# Allotetrahydrocortisol

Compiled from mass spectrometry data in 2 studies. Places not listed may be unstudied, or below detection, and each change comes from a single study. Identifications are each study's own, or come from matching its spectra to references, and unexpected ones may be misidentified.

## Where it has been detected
  urine (Homo sapiens) — 1 study
  liver (Mus musculus) — 1 study

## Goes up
  last week before death vs more than 12 weeks before death, in urine of patients with lung cancer: 1.6-fold (n=26)